## glk (Glucokinase), Pseudomonas aeruginosa

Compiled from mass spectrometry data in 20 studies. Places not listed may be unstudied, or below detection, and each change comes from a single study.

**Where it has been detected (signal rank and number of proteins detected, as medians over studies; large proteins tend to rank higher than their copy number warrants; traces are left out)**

* cultured cells — #1000 of 2800 (17 studies, middle half 760 to 1400)
* cultured cells (Pseudomonas aeruginosa with Pseudomonas phage phiKZ) — #1200 of 3000 (2 studies, 1100 to 1400)
* cultured cells (Pseudomonas aeruginosa with Pseudomonas phage WCHPA-P1) — #1800 of 3400 (1 study)
* intracellular in epithelial cells (Pseudomonas aeruginosa with Homo sapiens) — #2200 of 4200 (1 study)

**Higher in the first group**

* nutrient-replete growth vs 48 h nitrogen starvation — Pseudomonas aeruginosa UCBPP-PA14 cells in MOPS minimal medium — 1.5x (n=4)
* 3 h vs 1 h of growth — Pseudomonas aeruginosa PA14 liquid cultures — 1.6x (n=4)